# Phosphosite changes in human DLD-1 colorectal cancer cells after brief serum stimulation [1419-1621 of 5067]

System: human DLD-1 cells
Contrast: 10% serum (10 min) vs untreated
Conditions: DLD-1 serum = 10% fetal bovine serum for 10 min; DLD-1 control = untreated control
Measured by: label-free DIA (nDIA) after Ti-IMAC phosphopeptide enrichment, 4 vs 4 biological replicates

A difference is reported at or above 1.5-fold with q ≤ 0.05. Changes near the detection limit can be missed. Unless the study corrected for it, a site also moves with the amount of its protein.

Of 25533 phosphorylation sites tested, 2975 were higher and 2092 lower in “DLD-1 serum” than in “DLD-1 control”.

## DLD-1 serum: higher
NCOR1 S70 (Nuclear receptor corepressor 1) [O75376]	9.5×, 4/4 agree, q=0.001
IQSEC1 S107 (IQ motif and SEC7 domain-containing protein 1) [Q6DN90]	9.5×, 4/4 agree, q=1e-05
RAI14 S300 (Ankycorbin) [Q9P0K7]	9.5×, 4/4 agree, q=0.0005
AZI2 S318 (5-azacytidine-induced protein 2) [Q9H6S1]	9.5×, 4/4 agree, q=0.002
ARHGAP28 T247 (Rho GTPase-activating protein 28) [Q9P2N2]	9.5×, 4/4 agree, q=0.05
PI4KB S425 (Phosphatidylinositol 4-kinase beta) [Q9UBF8]	9.4×, 4/4 agree, q=0.03
B4GALT1 S9 (Beta-1,4-galactosyltransferase 1) [P15291]	9.4×, 4/4 agree, q=0.001
RANBP2 T1517 (E3 SUMO-protein ligase RanBP2) [P49792]	9.3×, 4/4 agree, q=0.03
CDT1 S73 (DNA replication factor Cdt1) [Q9H211]	9.3×, 4/4 agree, q=2e-06
MYO18A S1518 (Unconventional myosin-XVIIIa) [Q92614]	9.3×, 4/4 agree, q=0.003
NFKB1 Y485 (Nuclear factor NF-kappa-B p105 subunit) [P19838]	9.2×, 4/4 agree, q=0.03
KMT2B S1887 (Histone-lysine N-methyltransferase 2B) [Q9UMN6]	9.2×, 4/4 agree, q=4e-06
FAM83H S1025 (Protein FAM83H) [Q6ZRV2]	9.2×, 4/4 agree, q=6e-06
FAM8A1 S81 (Protein FAM8A1) [Q9UBU6]	9.2×, 4/4 agree, q=0.03
SNX13 S771 (Sorting nexin-13) [Q9Y5W8]	9.2×, 4/4 agree, q=0.02
BAG6 T1053 (Large proline-rich protein BAG6) [P46379]	9.2×, 4/4 agree, q=0.0004
MARK2 S365 (Serine/threonine-protein kinase MARK2) [Q7KZI7]	9.1×, 4/4 agree, q=0.009
TBC1D9B S411 (TBC1 domain family member 9B) [Q66K14]	9.1×, 4/4 agree, q=0.0004
KIAA0753 S700 (Protein moonraker) [Q2KHM9]	9.1×, 4/4 agree, q=0.02
RGPD5 S1764 (RANBP2-like and GRIP domain-containing protein 5/6) [Q99666]	9.1×, 4/4 agree, q=0.02
KATNIP S185 (Katanin-interacting protein) [O60303]	9.1×, 4/4 agree, q=0.001
SAFB S235 (Scaffold attachment factor B1) [Q15424]	8.9×, 4/4 agree, q=0.02
RBM5 S685 (RNA-binding protein 5) [P52756]	8.9×, 4/4 agree, q=0.001
COBL S1142 (Protein cordon-bleu) [O75128]	8.9×, 4/4 agree, q=0.009
CENPT S160 (Centromere protein T) [Q96BT3]	8.9×, 4/4 agree, q=0.002
AAK1 S846 (AP2-associated protein kinase 1) [Q2M2I8]	8.8×, 4/4 agree, q=0.0002
CDCA5 T111 (Sororin) [Q96FF9]	8.8×, 4/4 agree, q=5e-06
NUP214 T1021 (Nuclear pore complex protein Nup214) [P35658]	8.8×, 4/4 agree, q=0.0008
IWS1 S720 (Protein IWS1 homolog) [Q96ST2]	8.8×, 4/4 agree, q=0.03
SLC20A2 S324 (Sodium-dependent phosphate transporter 2) [Q08357]	8.7×, 4/4 agree, q=2e-05
PWP1 S485 (Periodic tryptophan protein 1 homolog) [Q13610]	8.7×, 4/4 agree, q=0.0008
BRD2 Y40 (Bromodomain-containing protein 2) [P25440]	8.7×, 4/4 agree, q=4e-06
CHD6 T1923 (Chromodomain-helicase-DNA-binding protein 6) [Q8TD26]	8.7×, 4/4 agree, q=0.004
RWDD2B S275 (RWD domain-containing protein 2B) [P57060]	8.7×, 4/4 agree, q=0.03
DBNDD1 S121 (Dysbindin domain-containing protein 1) [Q9H9R9]	8.7×, 4/4 agree, q=0.01
CDKN2AIP S151 (CDKN2A-interacting protein) [Q9NXV6]	8.6×, 4/4 agree, q=0.0003
BAHD1 S121 (Bromo adjacent homology domain-containing 1 protein) [Q8TBE0]	8.6×, 4/4 agree, q=4e-05
LIN9 S65 (Protein lin-9 homolog) [Q5TKA1]	8.6×, 4/4 agree, q=6e-07
ILDR2 S352 (Immunoglobulin-like domain-containing receptor 2) [Q71H61]	8.6×, 4/4 agree, q=0.006
SCRIB S1223 (Protein scribble homolog) [Q14160]	8.6×, 4/4 agree, q=4e-05
AGFG1 S162 (Arf-GAP domain and FG repeat-containing protein 1) [P52594]	8.6×, 4/4 agree, q=7e-06
TCOF1 S160 (Treacle protein) [Q13428]	8.5×, 4/4 agree, q=0.02
TBC1D5 S43 (TBC1 domain family member 5) [Q92609]	8.5×, 4/4 agree, q=0.03
EIF4B S16 (Eukaryotic translation initiation factor 4B) [P23588]	8.5×, 4/4 agree, q=4e-05
GRAMD2B T51 (GRAM domain-containing protein 2B) [Q96HH9]	8.5×, 4/4 agree, q=0.004
EPB41L1 S540 (Band 4.1-like protein 1) [Q9H4G0]	8.5×, 4/4 agree, q=0.02
HECTD1 S1345 (E3 ubiquitin-protein ligase HECTD1) [Q9ULT8]	8.4×, 4/4 agree, q=0.007
KDM3B S779 (Lysine-specific demethylase 3B) [Q7LBC6]	8.4×, 4/4 agree, q=0.001
PRKD2 S518 (Serine/threonine-protein kinase D2) [Q9BZL6]	8.4×, 4/4 agree, q=0.0009
MAP3K3 S337 (Mitogen-activated protein kinase kinase kinase 3) [Q99759]	8.4×, 4/4 agree, q=3e-05
SH2B2 S157 (SH2B adapter protein 2) [O14492]	8.4×, 4/4 agree, q=0.009
SPATS2L S135 (SPATS2-like protein) [Q9NUQ6]	8.4×, 4/4 agree, q=0.003
AP3D1 S658 (AP-3 complex subunit delta-1) [O14617]	8.3×, 4/4 agree, q=4e-06
AQR S16 (RNA helicase aquarius) [O60306]	8.3×, 4/4 agree, q=0.01
AHNAK2 S4897 (Protein AHNAK2) [Q8IVF2]	8.3×, 4/4 agree, q=0.001
SIPA1L3 S1382 (Signal-induced proliferation-associated 1-like protein 3) [O60292]	8.3×, 4/4 agree, q=3e-06
TACC1 S72 (Transforming acidic coiled-coil-containing protein 1) [O75410]	8.2×, 4/4 agree, q=0.03
NPEPPS S39 (Puromycin-sensitive aminopeptidase) [P55786]	8.2×, 4/4 agree, q=0.02
WASF1 S489 (Actin-binding protein WASF1) [Q92558]	8.1×, 4/4 agree, q=0.0004
WIZ S1127 (Protein Wiz) [O95785]	8.1×, 4/4 agree, q=2e-05
UBAP1 S146 (Ubiquitin-associated protein 1) [Q9NZ09]	8.1×, 4/4 agree, q=5e-06
THOC5 T328 (THO complex subunit 5) [Q13769]	8.1×, 4/4 agree, q=1e-06
KAT6A S941 (Histone acetyltransferase KAT6A) [Q92794]	8.1×, 4/4 agree, q=9e-05
RDX S533 (Radixin) [P35241]	8.1×, 4/4 agree, q=0.002
KIT S959 (Mast/stem cell growth factor receptor Kit) [P10721]	8.1×, 4/4 agree, q=8e-06
MRTFB S66 (Myocardin-related transcription factor B) [Q9ULH7]	8.1×, 4/4 agree, q=5e-07
EPHA2 S901 (Ephrin type-A receptor 2) [P29317]	8×, 4/4 agree, q=0.001
ARHGEF11 S232 (Rho guanine nucleotide exchange factor 11) [O15085]	8×, 4/4 agree, q=0.004
WASHC2A T287 (WASH complex subunit 2A) [Q641Q2]	8×, 4/4 agree, q=0.0003
PRRC2A S2044 (Protein PRRC2A) [P48634]	8×, 4/4 agree, q=0.02
EPHA1 S908 (Ephrin type-A receptor 1) [P21709]	8×, 4/4 agree, q=0.001
KANSL1 S820 (KAT8 regulatory NSL complex subunit 1) [Q7Z3B3]	8×, 4/4 agree, q=0.002
ZZEF1 S1540 (Zinc finger ZZ-type and EF-hand domain-containing protein 1) [O43149]	8×, 4/4 agree, q=1e-05
ZZEF1 S1537 (Zinc finger ZZ-type and EF-hand domain-containing protein 1) [O43149]	8×, 4/4 agree, q=1e-05
CEP250 S2424 (Centrosome-associated protein CEP250) [Q9BV73]	7.9×, 4/4 agree, q=0.0006
GTPBP1 S384 (GTP-binding protein 1) [O00178]	7.9×, 4/4 agree, q=0.02
EMSY T799 (BRCA2-interacting transcriptional repressor EMSY) [Q7Z589]	7.9×, 4/4 agree, q=0.04
PHLDB2 S563 (Pleckstrin homology-like domain family B member 2) [Q86SQ0]	7.9×, 4/4 agree, q=1e-05
PTPN13 S442 (Tyrosine-protein phosphatase non-receptor type 13) [Q12923]	7.9×, 4/4 agree, q=0.02
KIF22 S562 (Kinesin-like protein KIF22) [Q14807]	7.9×, 4/4 agree, q=0.004
NUP214 S610 (Nuclear pore complex protein Nup214) [P35658]	7.9×, 4/4 agree, q=0.001
GTSE1 S496 (G2 and S phase-expressed protein 1) [Q9NYZ3]	7.9×, 4/4 agree, q=0.0006
MAP7D1 S232 (MAP7 domain-containing protein 1) [Q3KQU3]	7.9×, 4/4 agree, q=0.0001
BAD Y76 (Bcl2-associated agonist of cell death) [Q92934]	7.9×, 4/4 agree, q=0.0004
TOP2B T1292 (DNA topoisomerase 2-beta) [Q02880]	7.9×, 4/4 agree, q=0.001
MRTFA S6 (Myocardin-related transcription factor A) [Q969V6]	7.9×, 4/4 agree, q=4e-05
KIAA0586 S1453 (Protein TALPID3) [Q9BVV6]	7.8×, 4/4 agree, q=0.005
GTSE1 S718 (G2 and S phase-expressed protein 1) [Q9NYZ3]	7.8×, 4/4 agree, q=0.02
RAI1 T1068 (Retinoic acid-induced protein 1) [Q7Z5J4]	7.8×, 4/4 agree, q=0.003
ARFIP2 S260 (Arfaptin-2) [P53365]	7.8×, 4/4 agree, q=0.0008
AKAP17A S440 (A-kinase anchor protein 17A) [Q02040]	7.8×, 4/4 agree, q=0.0002
INIP S50 (SOSS complex subunit C) [Q9NRY2]	7.7×, 4/4 agree, q=0.01
JMJD6 S381 (Bifunctional arginine demethylase and lysyl-hydroxylase JMJD6) [Q6NYC1]	7.7×, 4/4 agree, q=0.005
TPR T2116 (Nucleoprotein TPR) [P12270]	7.7×, 4/4 agree, q=0.0001
MLLT1 Y158 (Protein ENL) [Q03111]	7.7×, 4/4 agree, q=0.009
CSTF2T T320 (Cleavage stimulation factor subunit 2 tau variant) [Q9H0L4]	7.7×, 4/4 agree, q=0.003
ZDHHC8 S453 (Palmitoyltransferase ZDHHC8) [Q9ULC8]	7.7×, 4/4 agree, q=0.0006
PRR12 S184 (Proline-rich protein 12) [Q9ULL5]	7.7×, 4/4 agree, q=0.0009
RPS6KB1 S441 (Ribosomal protein S6 kinase beta-1) [P23443]	7.7×, 4/4 agree, q=0.02
EPS15L1 S672 (Epidermal growth factor receptor substrate 15-like 1) [Q9UBC2]	7.6×, 4/4 agree, q=0.0002
ARHGEF26 S419 (Rho guanine nucleotide exchange factor 26) [Q96DR7]	7.6×, 4/4 agree, q=0.006
PALM2AKAP2 S696 (PALM2-AKAP2 fusion protein) [Q9Y2D5]	7.6×, 4/4 agree, q=0.04

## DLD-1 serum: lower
CBARP S507 (Voltage-dependent calcium channel beta subunit-associated regulatory protein) [Q8N350]	4.5×, 4/4 agree, q=0.004
MCTP2 S51 (Multiple C2 and transmembrane domain-containing protein 2) [Q6DN12]	4.5×, 4/4 agree, q=0.02
SCEL S524 (Sciellin) [O95171]	4.5×, 4/4 agree, q=0.003
DOCK8 S948 (Dedicator of cytokinesis protein 8) [Q8NF50]	4.5×, 4/4 agree, q=0.01
HDAC1 S410 (Histone deacetylase 1) [Q13547]	4.5×, 4/4 agree, q=0.04
EPN3 S358 (Epsin-3) [Q9H201]	4.5×, 4/4 agree, q=0.05
RASGRF2 S718 (Ras-specific guanine nucleotide-releasing factor 2) [O14827]	4.4×, 4/4 agree, q=0.03
ARHGEF12 S309 (Rho guanine nucleotide exchange factor 12) [Q9NZN5]	4.4×, 4/4 agree, q=0.04
ABTB2 S365 (Ankyrin repeat and BTB/POZ domain-containing protein 2) [Q8N961]	4.4×, 4/4 agree, q=0.01
ZNF687 S271 (Zinc finger protein 687) [Q8N1G0]	4.4×, 4/4 agree, q=0.002
DNAJC25 T356 (DnaJ homolog subfamily C member 25) [Q9H1X3]	4.4×, 4/4 agree, q=0.004
RGPD4 S381 (RanBP2-like and GRIP domain-containing protein 4) [Q7Z3J3]	4.4×, 4/4 agree, q=0.03
COBL T265 (Protein cordon-bleu) [O75128]	4.4×, 4/4 agree, q=0.02
ATF7IP T118 (Activating transcription factor 7-interacting protein 1) [Q6VMQ6]	4.4×, 4/4 agree, q=0.002
PLEKHA6 S854 (Pleckstrin homology domain-containing family A member 6) [Q9Y2H5]	4.4×, 4/4 agree, q=0.03
USP31 S1323 (Ubiquitin carboxyl-terminal hydrolase 31) [Q70CQ4]	4.4×, 4/4 agree, q=0.002
TPPP S160 (Tubulin polymerization-promoting protein) [O94811]	4.4×, 4/4 agree, q=0.002
RANBP2 S1573 (E3 SUMO-protein ligase RanBP2) [P49792]	4.4×, 4/4 agree, q=0.004
STT3B S29 (Dolichyl-diphosphooligosaccharide--protein glycosyltransferase subunit STT3B) [Q8TCJ2]	4.4×, 4/4 agree, q=0.005
MAP3K1 S250 (Mitogen-activated protein kinase kinase kinase 1) [Q13233]	4.4×, 4/4 agree, q=0.01
CISD2 T106 (CDGSH iron-sulfur domain-containing protein 2) [Q8N5K1]	4.4×, 4/4 agree, q=0.008
SEPTIN9 S111 (Septin-9) [Q9UHD8]	4.4×, 4/4 agree, q=0.006
BAZ1B T833 (Tyrosine-protein kinase BAZ1B) [Q9UIG0]	4.3×, 4/4 agree, q=0.02
CLINT1 T294 (Clathrin interactor 1) [Q14677]	4.3×, 4/4 agree, q=0.007
C5orf24 S137 (UPF0461 protein C5orf24) [Q7Z6I8]	4.3×, 4/4 agree, q=0.009
FOXJ3 Y181 (Forkhead box protein J3) [Q9UPW0]	4.3×, 4/4 agree, q=0.004
RC3H1 S690 (Roquin-1) [Q5TC82]	4.3×, 4/4 agree, q=0.003
CABLES2 S130 (CDK5 and ABL1 enzyme substrate 2) [Q9BTV7]	4.3×, 4/4 agree, q=0.001
ARFGEF2 S214 (Brefeldin A-inhibited guanine nucleotide-exchange protein 2) [Q9Y6D5]	4.3×, 4/4 agree, q=0.01
TMSB4X T34 (Thymosin beta-4) [P62328]	4.3×, 4/4 agree, q=0.04
CPSF7 S409 (Cleavage and polyadenylation specificity factor subunit 7) [Q8N684]	4.3×, 4/4 agree, q=0.04
MSL1 T358 (Male-specific lethal 1 homolog) [Q68DK7]	4.3×, 4/4 agree, q=0.03
PLEKHA4 S26 (Pleckstrin homology domain-containing family A member 4) [Q9H4M7]	4.3×, 4/4 agree, q=0.03
RTKN S115 (Rhotekin) [Q9BST9]	4.3×, 4/4 agree, q=0.005
RAI14 S293 (Ankycorbin) [Q9P0K7]	4.3×, 4/4 agree, q=0.0003
MRTFA T450 (Myocardin-related transcription factor A) [Q969V6]	4.3×, 4/4 agree, q=0.007
GPATCH8 T1115 (G patch domain-containing protein 8) [Q9UKJ3]	4.3×, 4/4 agree, q=0.001
ZNF592 S334 (Zinc finger protein 592) [Q92610]	4.3×, 4/4 agree, q=0.02
BCL3 S374 (B-cell lymphoma 3 protein) [P20749]	4.3×, 4/4 agree, q=0.006
LBHD1 S282 (LBH domain-containing protein 1) [Q9BQE6]	4.3×, 4/4 agree, q=0.02
AKT1S1 S212 (Proline-rich AKT1 substrate 1) [Q96B36]	4.3×, 4/4 agree, q=0.01
PPP3CB S478 (Serine/threonine-protein phosphatase 2B catalytic subunit beta isoform) [P16298]	4.2×, 4/4 agree, q=0.005
NUAK1 S603 (NUAK family SNF1-like kinase 1) [O60285]	4.2×, 4/4 agree, q=0.03
SBNO1 S693 (Protein strawberry notch homolog 1) [A3KN83]	4.2×, 4/4 agree, q=0.0004
ANLN S225 (Anillin) [Q9NQW6]	4.2×, 4/4 agree, q=0.003
IRS1 S995 (Insulin receptor substrate 1) [P35568]	4.2×, 4/4 agree, q=0.003
CEP170 S667 (Centrosomal protein of 170 kDa) [Q5SW79]	4.2×, 4/4 agree, q=0.03
ABL2 S915 (Tyrosine-protein kinase ABL2) [P42684]	4.2×, 4/4 agree, q=0.002
TRAFD1 S480 (TRAF-type zinc finger domain-containing protein 1) [O14545]	4.2×, 4/4 agree, q=0.005
PABIR1 S173 (PPP2R1A-PPP2R2A-interacting phosphatase regulator 1) [Q96E09]	4.2×, 4/4 agree, q=0.01
SQSTM1 S24 (Sequestosome-1) [Q13501]	4.2×, 4/4 agree, q=0.002
ANKS6 S657 (Ankyrin repeat and SAM domain-containing protein 6) [Q68DC2]	4.2×, 4/4 agree, q=0.02
TBC1D5 S544 (TBC1 domain family member 5) [Q92609]	4.2×, 4/4 agree, q=0.02
SENP6 S9 (Sentrin-specific protease 6) [Q9GZR1]	4.2×, 4/4 agree, q=0.03
HIVEP1 S681 (Zinc finger protein 40) [P15822]	4.2×, 4/4 agree, q=0.0005
MYH14 T1462 (Myosin-14) [Q7Z406]	4.2×, 4/4 agree, q=0.03
TBC1D4 S591 (TBC1 domain family member 4) [O60343]	4.2×, 4/4 agree, q=7e-05
MICAL3 S1759 ([F-actin]-monooxygenase MICAL3) [Q7RTP6]	4.1×, 4/4 agree, q=0.004
SFMBT1 S767 (Scm-like with four MBT domains protein 1) [Q9UHJ3]	4.1×, 4/4 agree, q=0.04
E2F1 S307 (Transcription factor E2F1) [Q01094]	4.1×, 4/4 agree, q=0.002
MLLT3 S294 (Protein AF-9) [P42568]	4.1×, 4/4 agree, q=0.03
LARP1 S868 (La-related protein 1) [Q6PKG0]	4.1×, 4/4 agree, q=0.0006
TMEM200A S354 (Transmembrane protein 200A) [Q86VY9]	4.1×, 4/4 agree, q=0.03
HIVEP2 T926 (Transcription factor HIVEP2) [P31629]	4.1×, 4/4 agree, q=0.008
WASHC2A T437 (WASH complex subunit 2A) [Q641Q2]	4.1×, 4/4 agree, q=0.02
TRAF3IP2 S155 (E3 ubiquitin ligase TRAF3IP2) [O43734]	4.1×, 4/4 agree, q=0.01
SH3BP1 T626 (SH3 domain-binding protein 1) [Q9Y3L3]	4.1×, 4/4 agree, q=0.001
PUM2 S178 (Pumilio homolog 2) [Q8TB72]	4.1×, 4/4 agree, q=0.02
TUFM S270 (Elongation factor Tu, mitochondrial) [P49411]	4.1×, 4/4 agree, q=0.05
TFG T393 (Protein TFG) [Q92734]	4.1×, 4/4 agree, q=0.02
JADE1 S89 (Protein Jade-1) [Q6IE81]	4.1×, 4/4 agree, q=7e-05
NOTCH2 T1830 (Neurogenic locus notch homolog protein 2) [Q04721]	4.1×, 4/4 agree, q=0.009
PCBP2 S173 (Poly(rC)-binding protein 2) [Q15366]	4.1×, 4/4 agree, q=0.003
LRRFIP1 S120 (Leucine-rich repeat flightless-interacting protein 1) [Q32MZ4]	4.1×, 4/4 agree, q=0.0001
TBC1D1 S614 (TBC1 domain family member 1) [Q86TI0]	4.1×, 4/4 agree, q=0.003
FAM83B S809 (Protein FAM83B) [Q5T0W9]	4.1×, 4/4 agree, q=0.01
ZDHHC5 S398 (Palmitoyltransferase ZDHHC5) [Q9C0B5]	4.1×, 4/4 agree, q=0.02
ZDHHC5 S296 (Palmitoyltransferase ZDHHC5) [Q9C0B5]	4.1×, 4/4 agree, q=0.0003
FGD6 S651 (FYVE, RhoGEF and PH domain-containing protein 6) [Q6ZV73]	4.1×, 4/4 agree, q=0.04
RAPH1 S845 (Ras-associated and pleckstrin homology domains-containing protein 1) [Q70E73]	4×, 4/4 agree, q=2e-05
UNC13B S231 (Protein unc-13 homolog B) [O14795]	4×, 4/4 agree, q=0.007
CTNND1 T98 (Catenin delta-1) [O60716]	4×, 4/4 agree, q=0.008
AHNAK S4425 (Neuroblast differentiation-associated protein AHNAK) [Q09666]	4×, 4/4 agree, q=0.04
SYBU S88 (Syntabulin) [Q9NX95]	4×, 4/4 agree, q=0.03
SOWAHB S740 (Ankyrin repeat domain-containing protein SOWAHB) [A6NEL2]	4×, 4/4 agree, q=0.04
ADGRL1 T1173 (Adhesion G protein-coupled receptor L1) [O94910]	4×, 4/4 agree, q=0.01
SUPT20H S296 (Transcription factor SPT20 homolog) [Q8NEM7]	4×, 4/4 agree, q=0.006
PCM1 S69 (Pericentriolar material 1 protein) [Q15154]	4×, 4/4 agree, q=0.03
WDR7 S1459 (WD repeat-containing protein 7) [Q9Y4E6]	4×, 4/4 agree, q=0.005
ZNF629 S52 (Zinc finger protein 629) [Q9UEG4]	4×, 4/4 agree, q=0.03
BCL9 S878 (B-cell CLL/lymphoma 9 protein) [O00512]	4×, 4/4 agree, q=0.001
SHANK2 T1278 (SH3 and multiple ankyrin repeat domains protein 2) [Q9UPX8]	4×, 4/4 agree, q=0.008
ULK1 S736 (Serine/threonine-protein kinase ULK1) [O75385]	4×, 4/4 agree, q=0.03
NTHL1 S63 (Endonuclease III-like protein 1) [P78549]	4×, 4/4 agree, q=0.05
GLIS2 S54 (Zinc finger protein GLIS2) [Q9BZE0]	4×, 4/4 agree, q=0.0008
MAP3K20 S563 (Mitogen-activated protein kinase kinase kinase 20) [Q9NYL2]	4×, 4/4 agree, q=0.02
STRADA S313 (STE20-related kinase adapter protein alpha) [Q7RTN6]	4×, 4/4 agree, q=0.02
MLLT6 S261 (Protein AF-17) [P55198]	4×, 4/4 agree, q=0.01
PSMA1 S177 (Proteasome subunit alpha type-1) [P25786]	4×, 4/4 agree, q=0.03
PTPN12 S449 (Tyrosine-protein phosphatase non-receptor type 12) [Q05209]	4×, 4/4 agree, q=0.008
TICAM1 S210 (TIR domain-containing adapter molecule 1) [Q8IUC6]	4×, 4/4 agree, q=0.02